# PIP 40:7

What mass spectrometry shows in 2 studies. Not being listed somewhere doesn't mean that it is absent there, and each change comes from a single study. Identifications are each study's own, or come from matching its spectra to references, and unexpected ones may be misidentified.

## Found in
- brain (Mus musculus): 1 study
- colon (Mus musculus): 1 study
- heart (Mus musculus): 1 study
- kidney (Mus musculus): 1 study
- liver (Mus musculus): 1 study
- lung (Mus musculus): 1 study
- pancreas (Mus musculus): 1 study
- skeletal muscle (Mus musculus): 1 study
- small intestine (Mus musculus): 1 study
- spleen (Mus musculus): 1 study
- stomach (Mus musculus): 1 study
- testis (Mus musculus): 1 study
- white adipose tissue (Mus musculus): 1 study
- embryonic fibroblasts (Mus musculus): 1 study
- cerebral cortex (Mus musculus): 1 study

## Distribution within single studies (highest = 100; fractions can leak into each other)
- Mus musculus: spleen 100, kidney 60, brain 42, heart 41, down to white adipose tissue 14

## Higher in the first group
- Mboat7 knockout vs heterozygous, at E11.5 — embryonic brain cortex of C57BL/6N mice — 4.3-fold (n=3)
- Mboat7 knockout vs heterozygous, at E12.5 — embryonic brain cortex of C57BL/6N mice — 6.2-fold (n=3)
- neural-specific (Sox1-Cre) Mboat7 knockout vs Sox1-Cre heterozygous, at E12.5 — embryonic brain cortex of C57BL/6N mice — 5.8-fold (n=4)
- Mboat7 knockout vs heterozygous, at E13.5 — embryonic brain cortex of C57BL/6N mice — 6.8-fold (n=6); this study has 3 more such comparisons